Proteins captured by heme probe IW39 from Pseudomonas aeruginosa PAO1 grown in LB medium

Heme is a cofactor for many bacterial proteins and also acts as a signal. Here, Pseudomonas aeruginosa PAO1 grown in rich LB medium was labelled with IW39, a heme-based chemical probe carrying a clickable handle. Labelled proteins were clicked to biotin, captured on streptavidin and compared with a DMSO control processed the same way. Proteins enriched over the control are candidate heme interactors.

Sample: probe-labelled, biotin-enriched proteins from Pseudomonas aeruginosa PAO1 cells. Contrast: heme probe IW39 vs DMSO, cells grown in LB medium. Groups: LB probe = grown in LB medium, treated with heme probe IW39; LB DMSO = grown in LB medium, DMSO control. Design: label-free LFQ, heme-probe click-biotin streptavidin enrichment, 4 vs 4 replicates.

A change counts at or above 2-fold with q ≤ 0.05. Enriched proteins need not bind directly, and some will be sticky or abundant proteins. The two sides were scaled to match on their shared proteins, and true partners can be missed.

Of 1780 proteins tested, 35 were enriched.

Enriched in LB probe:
- PA5096 (Probable binding protein component of ABC transporter) — 12×, 4/4 agree
- PA5208 (TIGR00153 family protein) — 9.7×, 4/4 agree
- antC (Anthranilate dioxygenase reductase) — 9.5×, 4/4 agree
- PA0356 (HDOD domain-containing protein) — 6.5×, 4/4 agree
- PA2683 (Probable serine/threonine dehydratase, degradative) — 5.9×, 4/4 agree
- PA0758 (HDOD domain-containing protein) — 5.8×, 4/4 agree
- PA5152 (Probable ATP-binding component of ABC transporter) — 5.1×, 4/4 agree
- thiE (Thiamine-phosphate synthase) — 3.9×, 4/4 agree
- phoP (Two-component response regulator PhoP) — 3.9×, 4/4 agree
- PA2820 (Uncharacterized protein) — 3.8×, 4/4 agree
- PA3855 (Glutathione S-transferase family protein) — 3.5×, 4/4 agree
- hisF2 (Putative imidazole glycerol phosphate synthase subunit hisF2) — 3.4×, 4/4 agree
- PA3415 (Dihydrolipoamide acetyltransferase component of pyruvate dehydrogenase complex) — 3.3×, 4/4 agree
- folP (Dihydropteroate synthase) — 3.3×, 4/4 agree
- maiA (Maleylacetoacetate isomerase) — 3.3×, 4/4 agree
- PA4955 (HDOD domain-containing protein) — 3.1×, 4/4 agree
- PA3759 (Probable aminotransferase) — 3.1×, 4/4 agree
- aotP (Arginine/ornithine transport ATP-binding protein AotP) — 2.9×, 4/4 agree
- PA3419 (UPF0162 protein PA3419) — 2.9×, 4/4 agree
- PA4132 (HTH gntR-type domain-containing protein) — 2.9×, 4/4 agree
- PA3199 (YrdC-like domain-containing protein) — 2.8×, 4/4 agree
- clpA (ATP-binding protease component ClpA) — 2.8×, 4/4 agree
- PA4463 (Ribosome hibernation promoting factor) — 2.8×, 4/4 agree
- clpB (Chaperone protein ClpB) — 2.8×, 4/4 agree
- PA1829 (APH domain-containing protein) — 2.7×, 4/4 agree
- rlmB (23S rRNA (guanosine-2'-O-)-methyltransferase RlmB) — 2.6×, 4/4 agree
- mtnA (Methylthioribose-1-phosphate isomerase) — 2.6×, 4/4 agree
- PA3664 (ArsC family reductase) — 2.6×, 4/4 agree
- nth (Endonuclease III) — 2.5×, 4/4 agree
- nuoB (NADH-quinone oxidoreductase subunit B) — 2.3×, 4/4 agree
- PA2345 (Pyr_redox_2 domain-containing protein) — 2.2×, 4/4 agree
- PA4185 (Probable transcriptional regulator) — 2.1×, 4/4 agree
- gpsA (Glycerol-3-phosphate dehydrogenase [NAD(P)+]) — 2.1×, 4/4 agree
- serS (Serine--tRNA ligase) — 2×, 4/4 agree

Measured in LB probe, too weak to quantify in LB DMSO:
- PA2116 (Putative hydro-lyase PA2116) — 4/4 replicates

Classic heme proteins such as cytochromes do not lead this list. Three HDOD domain proteins (PA0356, PA0758, PA4955) are enriched, as are several ABC transporter components. Enrichment by a probe shows association under these conditions and does not by itself prove direct heme binding.